## ARRDC1, Arrestin domain containing 1, Sus scrofa [A0A286ZRB5]

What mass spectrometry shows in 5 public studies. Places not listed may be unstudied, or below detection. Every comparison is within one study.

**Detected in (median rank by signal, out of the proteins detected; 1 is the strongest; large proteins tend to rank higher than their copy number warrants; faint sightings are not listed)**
anterior pituitary cells; no. 3900 of 6400 (1 study)
pancreatic ductal organoids; no. 5600 of 8300 (1 study)

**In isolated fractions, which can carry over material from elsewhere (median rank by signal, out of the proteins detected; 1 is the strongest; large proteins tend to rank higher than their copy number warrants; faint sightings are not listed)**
seminal plasma, extracellular vesicles; no. 270 of 1700 (3 studies, 67 to 400)